Title: Anthranilate synthase alpha subunit 1, chloroplastic (ASA1), Oryza sativa

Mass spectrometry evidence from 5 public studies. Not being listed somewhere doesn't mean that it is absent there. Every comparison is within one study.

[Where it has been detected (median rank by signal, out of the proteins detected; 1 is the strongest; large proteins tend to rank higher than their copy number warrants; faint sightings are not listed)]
  anther — no. 170 of 1700 (1 study)
  seed — no. 640 of 6000 (1 study)
  leaf — no. 3300 of 6800 (4 studies, 2000 to 5200)

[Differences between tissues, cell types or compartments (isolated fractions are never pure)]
  Oryza sativa; seed vs leaf: 8.1x higher (n=3)